# Ctbp2 (C-terminal-binding protein 2) in Rattus norvegicus

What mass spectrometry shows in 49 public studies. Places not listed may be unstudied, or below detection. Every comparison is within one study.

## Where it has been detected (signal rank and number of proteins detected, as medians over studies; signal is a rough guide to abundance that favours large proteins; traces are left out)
  NR8383 cells; no. 1100 of 6000 (1 study)
  retina; no. 330 of 520 (2 studies, 190 to 460)
  cerebral cortex; no. 920 of 3900 (1 study)
  trigeminal ganglion; no. 1000 of 4800 (1 study)
  heart primordium; no. 1400 of 7200 (1 study)
  brain; no. 960 of 3300 (3 studies, 640 to 2100)
  ovary; no. 850 of 2400 (1 study)
  RCS cells; no. 1000 of 3400 (1 study)
  INS-1E cells; no. 1900 of 10000 (1 study)
  PC12 cells; no. 1100 of 3600 (3 studies, 880 to 1700)
  cultured neuronal cells; no. 1800 of 6300 (1 study)
  primitive heart tube; no. 2000 of 7100 (1 study)
  cerebellum molecular layer; no. 1700 of 5100 (1 study)
  lung; no. 2100 of 7600 (2 studies, 1600 to 2600)
  R28 cells; no. 1600 of 4200 (1 study)
  oligodendrocyte precursor cells; no. 1600 of 3400 (1 study)
  cardiomyocytes; no. 2000 of 4800 (2 studies, 1600 to 2300)
  INS-1 832/13 cells; no. 1600 of 3200 (1 study)
  atrial cardiomyocytes; no. 2000 of 4400 (1 study)
  kidney; no. 2700 of 6200 (4 studies, 1500 to 3500)
  glomerulus; no. 2700 of 6200 (1 study)
  testis; no. 2000 of 3100 (3 studies, 1800 to 2900)
  spermatids; no. 2300 of 4200 (1 study)
  cortical neurons; no. 2500 of 4700 (1 study)
  spinal cord; no. 2800 of 5500 (4 studies, 1100 to 3500)
  INS-1 cells; no. 2600 of 4600 (1 study)
  astrocytes; no. 2300 of 3700 (1 study)
  lateral septum; no. 2500 of 3800 (1 study)
  bone marrow mesenchymal stromal cells; no. 3600 of 7300 (1 study)
  prostate; no. 2600 of 3900 (1 study)
  cerebellar white matter; no. 3000 of 4900 (1 study)
  kidney tubules; no. 3300 of 5900 (1 study)
  right atrium; no. 3400 of 5700 (1 study)
  hippocampus; no. 4000 of 8000 (3 studies, 3500 to 4400)
  left atrium; no. 3400 of 5600 (1 study)
  left ventricle; no. 3400 of 5400 (1 study)
  submandibular gland; no. 3200 of 4700 (1 study)
  neurointermediate lobe of pituitary; no. 4200 of 7300 (2 studies, 4000 to 4400)
  right ventricle; no. 3600 of 5300 (1 study)
  heart; no. 4000 of 6400 (3 studies, 2600 to 4100)

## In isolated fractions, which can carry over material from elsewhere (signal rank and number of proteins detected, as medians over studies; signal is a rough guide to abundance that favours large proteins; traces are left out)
  INS-1E cells, nucleus; no. 670 of 9300 (1 study)
  INS-1E cells, membranes; no. 1400 of 9300 (1 study)

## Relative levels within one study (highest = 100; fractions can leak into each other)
  fractions of INS-1E cells: nucleus 100, membranes 28, whole 19, cytoplasm 10

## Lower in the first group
  angiotumoroid (tumor cells plus microvascular fragments) vs microvascular fragment spheroid, in angiotumoroids of primary rat breast tumor cells co-cultured with adipose-derived microvascular fragments in low-attachment culture vs spheroids of rat adipose-derived microvascular fragments grown in low-attachment culture: 1.8-fold (n=4)

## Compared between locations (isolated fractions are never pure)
  brain vs liver, in Rattus norvegicus: quantified only in brain (n=3)
  cytoplasm vs total lysate, in Rattus norvegicus INS-1E cells: 2.4-fold lower (n=3)
  nucleus vs total lysate, in Rattus norvegicus INS-1E cells: 5-fold higher (n=3)